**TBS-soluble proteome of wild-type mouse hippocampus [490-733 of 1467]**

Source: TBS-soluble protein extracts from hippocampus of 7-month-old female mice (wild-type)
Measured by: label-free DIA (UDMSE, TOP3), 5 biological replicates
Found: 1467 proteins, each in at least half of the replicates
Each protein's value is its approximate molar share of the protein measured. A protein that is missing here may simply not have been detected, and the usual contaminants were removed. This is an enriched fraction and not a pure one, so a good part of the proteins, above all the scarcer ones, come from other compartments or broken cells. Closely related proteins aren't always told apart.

| gene name | protein | abundance (%) | seen in | usual location |
| --- | --- | --- | --- | --- |
| Rpl32 | Large ribosomal subunit protein eL32 | 0.04 | 5/5 | cytoplasm |
| Dync1li1 | Cytoplasmic dynein 1 light intermediate chain 1 | 0.04 | 5/5 | cytoplasm and chromosome |
| Rad23b | UV excision repair protein RAD23 homolog B | 0.04 | 5/5 | nucleus and cytoplasm |
| Aldh1l1 | Cytosolic 10-formyltetrahydrofolate dehydrogenase | 0.04 | 5/5 | cytoplasm and cytosol |
| Nsfl1c | NSFL1 cofactor p47 | 0.039 | 5/5 | nucleus and Golgi |
| Coro1c | Coronin-1C | 0.039 | 5/5 | cell membrane and cell projection |
| Pdia3 | Protein disulfide-isomerase A3 | 0.038 | 5/5 | endoplasmic reticulum and melanosome |
| Cops5 | COP9 signalosome complex subunit 5 | 0.038 | 5/5 | cytoplasm and cytosol |
| Hagh | Hydroxyacylglutathione hydrolase, mitochondrial | 0.038 | 5/5 | mitochondrion and cytoplasm |
| Ensa | Alpha-endosulfine | 0.038 | 5/5 | cytoplasm |
| Cntn1 | Contactin-1 | 0.038 | 5/5 | cell membrane |
| Rab32 | Ras-related protein Rab-32 | 0.038 | 4/5 | mitochondrion and cytoplasmic vesicle |
| Apoa1 | Apolipoprotein A-I | 0.038 | 5/5 | secreted |
| Ahcyl2 | Putative adenosylhomocysteinase 3 | 0.038 | 5/5 | cytoplasm and microsome |
| Txnl1 | Thioredoxin-like protein 1 | 0.037 | 5/5 | cytoplasm and nucleus |
| Aldh2 | Aldehyde dehydrogenase, mitochondrial | 0.037 | 5/5 | mitochondrion |
| Gmpr | GMP reductase 1 | 0.037 | 5/5 |  |
| Uchl3 | Ubiquitin carboxyl-terminal hydrolase isozyme L3 | 0.037 | 5/5 | cytoplasm |
| Sv2a | Synaptic vesicle glycoprotein 2A | 0.037 | 5/5 | presynapse and cytoplasmic vesicle |
| Rpl9 | Large ribosomal subunit protein uL6 | 0.037 | 5/5 | cytoplasm |
| Twf1 | Twinfilin-1 | 0.037 | 5/5 | cytoplasm and cytoskeleton |
| Itpa | Inosine triphosphate pyrophosphatase | 0.037 | 5/5 | cytoplasm |
| Rpl26 | Large ribosomal subunit protein uL24 | 0.037 | 5/5 | cytoplasm |
| Rpl13a | Large ribosomal subunit protein uL13 | 0.037 | 5/5 | cytoplasm |
| Pak1 | Serine/threonine-protein kinase PAK 1 | 0.037 | 5/5 | cytoplasm and cell junction |
| Wbp2 | WW domain-binding protein 2 | 0.037 | 5/5 | cytoplasm and nucleus |
| Psma3 | Proteasome subunit alpha type-3 | 0.037 | 5/5 | cytoplasm and nucleus |
| Hnrnph1 | Heterogeneous nuclear ribonucleoprotein H | 0.036 | 5/5 | nucleus and nucleoplasm |
| Ahsa1 | Activator of 90 kDa heat shock protein ATPase homolog 1 | 0.036 | 5/5 | cytoplasm and cytosol |
| Arl3 | ADP-ribosylation factor-like protein 3 | 0.036 | 5/5 | Golgi and cytoplasm |
| Rpl21 | Large ribosomal subunit protein eL21 | 0.036 | 5/5 | cytoplasm and cytosol |
| Nipsnap1 | Protein NipSnap homolog 1 | 0.035 | 5/5 | mitochondrion |
| Camk1d | Calcium/calmodulin-dependent protein kinase type 1D | 0.035 | 5/5 | cytoplasm and nucleus |
| Scamp5 | Secretory carrier-associated membrane protein 5 | 0.035 | 5/5 | cell membrane and Golgi |
| Rps10 | Small ribosomal subunit protein eS10 | 0.035 | 5/5 | cytoplasm and nucleus |
| Dclk1 | Serine/threonine-protein kinase DCLK1 | 0.035 | 5/5 |  |
| Rpl34 | Large ribosomal subunit protein eL34 | 0.035 | 5/5 | cytoplasm and cytosol |
| Psmb5 | Proteasome subunit beta type-5 | 0.035 | 5/5 | cytoplasm and nucleus |
| Cand1 | Cullin-associated NEDD8-dissociated protein 1 | 0.035 | 5/5 | cytoplasm and nucleus |
| Inpp1 | Inositol polyphosphate 1-phosphatase | 0.035 | 5/5 |  |
| Nbea | Neurobeachin | 0.035 | 5/5 | membrane and endomembrane system |
| Gpx4 | Phospholipid hydroperoxide glutathione peroxidase GPX4 | 0.035 | 5/5 | mitochondrion and cytoplasm |
| Napg | Gamma-soluble NSF attachment protein | 0.035 | 5/5 | membrane and Golgi |
| Thop1 | Thimet oligopeptidase | 0.034 | 5/5 | cytoplasm |
| Hmgb1 | High mobility group protein B1 | 0.034 | 5/5 | nucleus and cytoplasm |
| Aldh7a1 | Alpha-aminoadipic semialdehyde dehydrogenase | 0.034 | 5/5 | cytoplasm and cytosol |
| Mapk3 | Mitogen-activated protein kinase 3 | 0.034 | 5/5 | cytoplasm and nucleus |
| Cacybp | Calcyclin-binding protein | 0.034 | 5/5 | nucleus and cytoplasm |
| Nckap1 | Nck-associated protein 1 | 0.034 | 5/5 | cell membrane and cell projection |
| Kctd16 | BTB/POZ domain-containing protein KCTD16 | 0.034 | 3/5 | presynaptic cell membrane and postsynaptic cell membrane |
| Pls3 | Plastin-3 | 0.034 | 5/5 | cytoplasm |
| Slc17a7 | Vesicular glutamate transporter 1 | 0.034 | 5/5 | cytoplasmic vesicle and secretory vesicle |
| S100a1 | Protein S100-A1 | 0.034 | 5/5 | cytoplasm and sarcoplasmic reticulum |
| Kiaa0513 | Uncharacterized protein KIAA0513 | 0.034 | 5/5 |  |
| Khsrp | Far upstream element-binding protein 2 | 0.034 | 5/5 | nucleus and cytoplasm |
| Hsp90b1 | Endoplasmin | 0.034 | 5/5 | endoplasmic reticulum and sarcoplasmic reticulum lumen |
| Rufy3 | Protein RUFY3 | 0.033 | 5/5 | cytoplasm and endomembrane system |
| Rnf213 | E3 ubiquitin-protein ligase RNF213 | 0.033 | 4/5 | cytoplasm and cytosol |
| Rps9 | Small ribosomal subunit protein uS4 | 0.033 | 5/5 | cytoplasm and nucleus |
| Psma2 | Proteasome subunit alpha type-2 | 0.033 | 5/5 | cytoplasm and nucleus |
| Rtcb | RNA-splicing ligase RtcB homolog | 0.033 | 5/5 | nucleus and cytoplasm |
| Ppp5c | Serine/threonine-protein phosphatase 5 | 0.033 | 5/5 | nucleus and cytoplasm |
| Kpnb1 | Importin subunit beta-1 | 0.033 | 5/5 | cytoplasm and nucleus |
| Cryab | Alpha-crystallin B chain | 0.033 | 5/5 | cytoplasm and cytosol |
| Vps29 | Vacuolar protein sorting-associated protein 29 | 0.033 | 5/5 | cytoplasm and membrane |
| Fasn | Fatty acid synthase | 0.033 | 5/5 | cytoplasm and melanosome |
| Tceal3 | Transcription elongation factor A protein-like 3 | 0.033 | 5/5 | nucleus |
| Abi1 | Abl interactor 1 | 0.033 | 5/5 | cytoplasm and nucleus |
| Psmb7 | Proteasome subunit beta type-7 | 0.033 | 5/5 | cytoplasm and nucleus |
| Srsf1 | Serine/arginine-rich splicing factor 1 | 0.032 | 5/5 | cytoplasm and nucleus |
| P01864 | Ig gamma-2A chain C region secreted form | 0.032 | 5/5 | secreted |
| Ctbp1 | C-terminal-binding protein 1 | 0.032 | 5/5 | cytoplasm and nucleus |
| Gsta4 | Glutathione S-transferase A4 | 0.032 | 5/5 | cytoplasm |
| Yars1 | Tyrosine--tRNA ligase, cytoplasmic | 0.032 | 5/5 | cytoplasm and nucleus |
| Actr1a | Alpha-centractin | 0.032 | 5/5 | cytoplasm and cytoskeleton |
| Rab1a | Ras-related protein Rab-1A | 0.032 | 5/5 | Golgi and endoplasmic reticulum |
| Pygm | Glycogen phosphorylase, muscle form | 0.032 | 5/5 |  |
| Gnao1 | Guanine nucleotide-binding protein G(o) subunit alpha | 0.032 | 5/5 | cell membrane and membrane |
| Anxa7 | Annexin A7 | 0.032 | 5/5 |  |
| Tom1l2 | TOM1-like protein 2 | 0.032 | 5/5 |  |
| Gpd1l | Glycerol-3-phosphate dehydrogenase 1-like protein | 0.032 | 5/5 | cytoplasm |
| Syt5 | Synaptotagmin-5 | 0.032 | 5/5 | cytoplasmic vesicle and secretory vesicle |
| Rpl10 | Large ribosomal subunit protein uL16 | 0.032 | 5/5 | cytoplasm |
| Vps13c | Intermembrane lipid transfer protein VPS13C | 0.032 | 4/5 | mitochondrion and lipid droplet |
| Echs1 | Enoyl-CoA hydratase, mitochondrial | 0.032 | 5/5 | mitochondrion |
| Rps21 | Small ribosomal subunit protein eS21 | 0.031 | 5/5 | cytoplasm and cytosol |
| Ugp2 | UTP--glucose-1-phosphate uridylyltransferase | 0.031 | 5/5 | cytoplasm |
| Rbbp9 | Serine hydrolase RBBP9 | 0.031 | 5/5 |  |
| Ppme1 | Protein phosphatase methylesterase 1 | 0.031 | 5/5 |  |
| Strap | Serine-threonine kinase receptor-associated protein | 0.031 | 5/5 | cytoplasm and nucleus |
| Cdk5 | Cyclin-dependent kinase 5 | 0.031 | 5/5 | nucleus and cytoplasm |
| Fkbp3 | Peptidyl-prolyl cis-trans isomerase FKBP3 | 0.031 | 5/5 | nucleus |
| Atp6v1c1 | V-type proton ATPase subunit C 1 | 0.031 | 5/5 | cytoplasmic vesicle and secretory vesicle |
| Acat2 | Acetyl-CoA acetyltransferase, cytosolic | 0.031 | 5/5 | cytoplasm and cytosol |
| Septin8 | Septin-8 | 0.031 | 5/5 | cytoplasm and cytoskeleton |
| Cnp | 2',3'-cyclic-nucleotide 3'-phosphodiesterase | 0.03 | 5/5 | membrane and melanosome |
| Crk | Adapter molecule crk | 0.03 | 5/5 | cytoplasm and cell membrane |
| Hdgf | Hepatoma-derived growth factor | 0.03 | 5/5 | nucleus and cytoplasm |
| Eloc | Elongin-C | 0.03 | 5/5 | nucleus |
| Cops4 | COP9 signalosome complex subunit 4 | 0.03 | 5/5 | cytoplasm and nucleus |
| Mmaa | Methylmalonic aciduria type A homolog, mitochondrial | 0.03 | 3/5 | mitochondrion and cytoplasm |
| Chordc1 | Cysteine and histidine-rich domain-containing protein 1 | 0.03 | 5/5 |  |
| Fth1 | Ferritin heavy chain | 0.03 | 5/5 | cytoplasm and cytoplasmic vesicle |
| Acly | ATP-citrate synthase | 0.029 | 5/5 | cytoplasm and cytosol |
| Dync1h1 | Cytoplasmic dynein 1 heavy chain 1 | 0.029 | 5/5 | cytoplasm and cytoskeleton |
| Grb2 | Growth factor receptor-bound protein 2 | 0.029 | 5/5 | nucleus and cytoplasm |
| Syncrip | Heterogeneous nuclear ribonucleoprotein Q | 0.029 | 5/5 | nucleus and nucleoplasm |
| Aars1 | Alanine--tRNA ligase, cytoplasmic | 0.029 | 5/5 | cytoplasm and nucleus |
| Tbc1d8b | TBC1 domain family member 8B | 0.029 | 4/5 | cytoplasm and cytosol |
| Ank2 | Ankyrin-2 | 0.029 | 5/5 | cytoplasm and cytoskeleton |
| Etfa | Electron transfer flavoprotein subunit alpha, mitochondrial | 0.029 | 5/5 | mitochondrion |
| Ak5 | Adenylate kinase isoenzyme 5 | 0.029 | 5/5 | cytoplasm |
| Naxe | NAD(P)H-hydrate epimerase | 0.029 | 5/5 | mitochondrion and secreted |
| Gmps | GMP synthase [glutamine-hydrolyzing] | 0.029 | 5/5 | cytoplasm and cytosol |
| Pa2g4 | Proliferation-associated protein 2G4 | 0.029 | 5/5 | cytoplasm and nucleus |
| Rpl18a | Large ribosomal subunit protein eL20 | 0.029 | 5/5 | cytoplasm |
| Fbxl16 | F-box/LRR-repeat protein 16 | 0.029 | 5/5 |  |
| Nudc | Nuclear migration protein nudC | 0.029 | 5/5 | cytoplasm and cytoskeleton |
| Trim2 | Tripartite motif-containing protein 2 | 0.028 | 5/5 | cytoplasm |
| Srm | Spermidine synthase | 0.028 | 5/5 |  |
| Ogdh | 2-oxoglutarate dehydrogenase complex component E1 | 0.028 | 5/5 | mitochondrion and nucleus |
| Hnrnpu | Heterogeneous nuclear ribonucleoprotein U | 0.028 | 5/5 | nucleus and chromosome |
| Btf3l4 | Transcription factor BTF3 homolog 4 | 0.028 | 5/5 |  |
| Sri | Sorcin | 0.028 | 5/5 | cytoplasm and sarcoplasmic reticulum membrane |
| Actn1 | Alpha-actinin-1 | 0.028 | 5/5 | cytoplasm and cytoskeleton |
| Psmc3 | 26S proteasome regulatory subunit 6A | 0.028 | 5/5 | cytoplasm and nucleus |
| Ezr | Ezrin | 0.028 | 5/5 | apical cell membrane and cell projection |
| Psmc6 | 26S proteasome regulatory subunit 10B | 0.028 | 5/5 | cytoplasm and nucleus |
| Atp1a1 | Sodium/potassium-transporting ATPase subunit alpha-1 | 0.028 | 5/5 | cell membrane and basolateral cell membrane |
| Smap1 | Stromal membrane-associated protein 1 | 0.028 | 5/5 | cell membrane |
| Rps17 | Small ribosomal subunit protein eS17 | 0.028 | 5/5 | cytoplasm and nucleus |
| Rps3 | Small ribosomal subunit protein uS3 | 0.028 | 5/5 | cytoplasm and nucleus |
| Atp6v1e2 | V-type proton ATPase subunit E 2 | 0.027 | 4/5 |  |
| Gars1 | Glycine--tRNA ligase | 0.027 | 5/5 | cytoplasm and mitochondrion |
| C1qbp | Complement component 1 Q subcomponent-binding protein, mitochondrial | 0.027 | 5/5 | mitochondrion and nucleus |
| Cops6 | COP9 signalosome complex subunit 6 | 0.027 | 5/5 | cytoplasm and nucleus |
| Sgta | Small glutamine-rich tetratricopeptide repeat-containing protein alpha | 0.027 | 5/5 | cytoplasm and nucleus |
| Ndrg3 | Protein NDRG3 | 0.027 | 5/5 |  |
| Acadl | Long-chain specific acyl-CoA dehydrogenase, mitochondrial | 0.027 | 5/5 | mitochondrion |
| Serpinb6 | Serpin B6 | 0.027 | 5/5 | cytoplasm |
| Pin1 | Peptidyl-prolyl cis-trans isomerase NIMA-interacting 1 | 0.027 | 4/5 | nucleus and cytoplasm |
| Itpka | Inositol-trisphosphate 3-kinase A | 0.027 | 5/5 | cytoplasm and cytoskeleton |
| Rock2 | Rho-associated protein kinase 2 | 0.027 | 5/5 | cytoplasm and cell membrane |
| Etfb | Electron transfer flavoprotein subunit beta | 0.027 | 5/5 | mitochondrion |
| Me1 | NADP-dependent malic enzyme | 0.027 | 5/5 | cytoplasm |
| Hspa2 | Heat shock-related 70 kDa protein 2 | 0.027 | 5/5 | cytoplasm and cytoskeleton |
| Kbtbd11 | Kelch repeat and BTB domain-containing protein 11 | 0.026 | 5/5 |  |
| Acot13 | Acyl-coenzyme A thioesterase 13 | 0.026 | 5/5 | cytoplasm and cytosol |
| Rps26 | Small ribosomal subunit protein eS26 | 0.026 | 4/5 | cytoplasm and cytosol |
| Enoph1 | Enolase-phosphatase E1 | 0.026 | 5/5 | cytoplasm and nucleus |
| Lypla2 | Acyl-protein thioesterase 2 | 0.026 | 5/5 | cytoplasm |
| Myh10 | Myosin-10 | 0.026 | 5/5 | cell projection and lamellipodium |
| Lta4h | Leukotriene A-4 hydrolase | 0.026 | 5/5 | cytoplasm |
| Arhgap1 | Rho GTPase-activating protein 1 | 0.026 | 5/5 | cytoplasm |
| Rps27 | Small ribosomal subunit protein eS27 | 0.026 | 5/5 | cytoplasm and nucleus |
| Ubqln1 | Ubiquilin-1 | 0.026 | 5/5 | nucleus and cytoplasm |
| Dmxl2 | DmX-like protein 2 | 0.026 | 5/5 | cytoplasmic vesicle and secretory vesicle |
| Rab14 | Ras-related protein Rab-14 | 0.026 | 5/5 | recycling endosome and early endosome membrane |
| Tppp3 | Tubulin polymerization-promoting protein family member 3 | 0.026 | 5/5 | cytoplasm and cytoskeleton |
| Psmd4 | 26S proteasome non-ATPase regulatory subunit 4 | 0.026 | 5/5 |  |
| Fabp7 | Fatty acid-binding protein, brain | 0.026 | 5/5 | cytoplasm |
| Serbp1 | SERPINE1 mRNA-binding protein 1 | 0.026 | 5/5 | cytoplasm and nucleus |
| Acaa2 | 3-ketoacyl-CoA thiolase, mitochondrial | 0.026 | 5/5 | mitochondrion |
| Psmc5 | 26S proteasome regulatory subunit 8 | 0.025 | 5/5 | cytoplasm and nucleus |
| Actr3b | Actin-related protein 3B | 0.025 | 5/5 | cytoplasm and cytoskeleton |
| Cab39 | Calcium-binding protein 39 | 0.025 | 5/5 | cytoplasm |
| Setd7 | Histone-lysine N-methyltransferase SETD7 | 0.025 | 5/5 | nucleus and chromosome |
| Rps24 | Small ribosomal subunit protein eS24 | 0.025 | 5/5 | cytoplasm and nucleus |
| Hapln1 | Hyaluronan and proteoglycan link protein 1 | 0.025 | 5/5 | secreted and extracellular space |
| Elob | Elongin-B | 0.025 | 5/5 | nucleus |
| Ddx1 | ATP-dependent RNA helicase DDX1 | 0.025 | 5/5 | nucleus and cytoplasm |
| Adss2 | Adenylosuccinate synthetase isozyme 2 | 0.025 | 5/5 | cytoplasm and mitochondrion |
| Prep | Prolyl endopeptidase | 0.025 | 5/5 | cytoplasm |
| Golga4 | Golgin subfamily A member 4 | 0.025 | 5/5 | cytoplasm and Golgi |
| Nucks1 | Nuclear ubiquitous casein and cyclin-dependent kinase substrate 1 | 0.025 | 5/5 | nucleus and chromosome |
| Gsk3b | Glycogen synthase kinase-3 beta | 0.025 | 5/5 | cytoplasm and nucleus |
| Nmt1 | Glycylpeptide N-tetradecanoyltransferase 1 | 0.025 | 5/5 | cytoplasm and cytosol |
| Cstb | Cystatin-B | 0.025 | 4/5 | cytoplasm |
| App | Amyloid-beta precursor protein | 0.025 | 5/5 | cell membrane and membrane |
| Dynlt3 | Dynein light chain Tctex-type 3 | 0.025 | 5/5 | nucleus and cytoplasm |
| Aldh9a1 | 4-trimethylaminobutyraldehyde dehydrogenase | 0.025 | 5/5 | cytoplasm and cytosol |
| Kif21a | Kinesin-like protein KIF21A | 0.025 | 5/5 | cytoplasm and cytoskeleton |
| Pde1a | Dual specificity calcium/calmodulin-dependent 3',5'-cyclic nucleotide phosphodiesterase 1A | 0.024 | 5/5 | cell projection and cilium |
| Snx12 | Sorting nexin-12 | 0.024 | 5/5 | membrane |
| Myh9 | Myosin-9 | 0.024 | 5/5 | cytoplasm and cytoskeleton |
| Ppp1cc | Serine/threonine-protein phosphatase PP1-gamma catalytic subunit | 0.024 | 5/5 | cytoplasm and nucleus |
| Map2k4 | Dual specificity mitogen-activated protein kinase kinase 4 | 0.024 | 5/5 | cytoplasm and nucleus |
| Twf2 | Twinfilin-2 | 0.024 | 5/5 | cytoplasm and cytoskeleton |
| Mat2a | S-adenosylmethionine synthase isoform type-2 | 0.024 | 5/5 |  |
| G3bp2 | Ras GTPase-activating protein-binding protein 2 | 0.024 | 5/5 | cytoplasm and stress granule |
| H2bc7 | Histone H2B type 1-F/J/L | 0.024 | 5/5 | nucleus and chromosome |
| Rpl35a | Large ribosomal subunit protein eL33 | 0.024 | 5/5 | cytoplasm |
| Stx1b | Syntaxin-1B | 0.024 | 5/5 | membrane |
| Rpl36a | Large ribosomal subunit protein eL42 | 0.024 | 5/5 | cytoplasm |
| Rtn4 | Reticulon-4 | 0.024 | 5/5 | endoplasmic reticulum and cell membrane |
| Pgls | 6-phosphogluconolactonase | 0.024 | 5/5 | cytoplasm |
| Ddx5 | Probable ATP-dependent RNA helicase DDX5 | 0.024 | 5/5 | nucleus and nucleolus |
| Wipf3 | WAS/WASL-interacting protein family member 3 | 0.024 | 5/5 | cytoplasm |
| Rab10 | Ras-related protein Rab-10 | 0.024 | 5/5 | cytoplasmic vesicle membrane and Golgi |
| Ass1 | Argininosuccinate synthase | 0.024 | 5/5 | cytoplasm and cytosol |
| Brk1 | Protein BRICK1 | 0.024 | 5/5 | cytoplasm and cytoskeleton |
| Idh2 | Isocitrate dehydrogenase [NADP], mitochondrial | 0.024 | 5/5 | mitochondrion |
| Macf1 | Microtubule-actin cross-linking factor 1, isoforms 1/2/3/4 | 0.024 | 3/5 | cytoplasm and cytoskeleton |
| Gabarapl2 | Gamma-aminobutyric acid receptor-associated protein-like 2 | 0.023 | 5/5 | cytoplasmic vesicle and autophagosome |
| Anp32b | Acidic leucine-rich nuclear phosphoprotein 32 family member B | 0.023 | 5/5 | nucleus |
| Selenbp1 | Methanethiol oxidase | 0.023 | 5/5 | nucleus and cytoplasm |
| Cops8 | COP9 signalosome complex subunit 8 | 0.023 | 5/5 | cytoplasm and nucleus |
| Lap3 | Cytosol aminopeptidase | 0.023 | 5/5 | cytoplasm |
| Rnh1 | Ribonuclease inhibitor | 0.023 | 5/5 | cytoplasm and nucleus |
| Pfdn2 | Prefoldin subunit 2 | 0.023 | 5/5 | nucleus and cytoplasm |
| Diras2 | GTP-binding protein Di-Ras2 | 0.023 | 5/5 | cell membrane |
| Actr1b | Beta-centractin | 0.023 | 5/5 | cytoplasm and cytoskeleton |
| Hnrnpl | Heterogeneous nuclear ribonucleoprotein L | 0.023 | 5/5 | nucleus and nucleoplasm |
| Rhoa | Transforming protein RhoA | 0.023 | 5/5 | cell membrane and cytoplasm |
| Scamp1 | Secretory carrier-associated membrane protein 1 | 0.023 | 5/5 | Golgi and recycling endosome membrane |
| Tollip | Toll-interacting protein | 0.023 | 5/5 | cytoplasm and endosome |
| Tsr2 | Pre-rRNA-processing protein TSR2 homolog | 0.023 | 5/5 |  |
| Ndrg4 | Protein NDRG4 | 0.023 | 5/5 | cytoplasm and cytosol |
| Csnk2a1 | Casein kinase II subunit alpha | 0.023 | 5/5 | nucleus |
| Gphn | Gephyrin | 0.023 | 5/5 | postsynaptic cell membrane and cell membrane |
| Tardbp | TAR DNA-binding protein 43 | 0.023 | 5/5 | nucleus and cytoplasm |
| Fkbp4 | Peptidyl-prolyl cis-trans isomerase FKBP4 | 0.023 | 5/5 | cytoplasm and cytosol |
| Pgd | 6-phosphogluconate dehydrogenase, decarboxylating | 0.023 | 5/5 | cytoplasm |
| Nars1 | Asparagine--tRNA ligase, cytoplasmic | 0.023 | 5/5 | cytoplasm |
| Ap2a1 | AP-2 complex subunit alpha-1 | 0.022 | 5/5 | cell membrane and membrane |
| Glrx3 | Glutaredoxin-3 | 0.022 | 5/5 | cytoplasm and cytosol |
| Cyrib | CYFIP-related Rac1 interactor B | 0.022 | 5/5 | membrane and mitochondrion |
| Mapk10 | Mitogen-activated protein kinase 10 | 0.022 | 5/5 | cytoplasm and membrane |
| Ppm1a | Protein phosphatase 1A | 0.022 | 5/5 | nucleus and cytoplasm |
| Capn2 | Calpain-2 catalytic subunit | 0.022 | 5/5 | cytoplasm and cell membrane |
| Synpr | Synaptoporin | 0.022 | 5/5 | cytoplasmic vesicle and secretory vesicle |
| Sh3bgrl | Adapter Sh3bgrl | 0.022 | 5/5 | cytoplasm and cytosol |
| Dctn1 | Dynactin subunit 1 | 0.022 | 5/5 | cytoplasm and cytoskeleton |
| Gps1 | COP9 signalosome complex subunit 1 | 0.022 | 5/5 | cytoplasm and nucleus |
| Actn4 | Alpha-actinin-4 | 0.022 | 5/5 | nucleus and cytoplasm |
| Pip5k1c | Phosphatidylinositol 4-phosphate 5-kinase type-1 gamma | 0.022 | 5/5 | cell membrane and endomembrane system |
| Psmd11 | 26S proteasome non-ATPase regulatory subunit 11 | 0.022 | 5/5 |  |
| Nt5c | 5'(3')-deoxyribonucleotidase, cytosolic type | 0.022 | 5/5 | cytoplasm |
| Psmc2 | 26S proteasome regulatory subunit 7 | 0.022 | 5/5 | cytoplasm |
| Blvrb | Flavin reductase (NADPH) | 0.022 | 5/5 | cytoplasm |
| Dmtn | Dematin | 0.022 | 5/5 | cytoplasm and cytosol |
| Pspc1 | Paraspeckle component 1 | 0.021 | 5/5 | nucleus and nucleolus |
| Hspa5 | Endoplasmic reticulum chaperone BiP | 0.021 | 5/5 | endoplasmic reticulum and melanosome |
| Pc | Pyruvate carboxylase, mitochondrial | 0.021 | 5/5 | mitochondrion |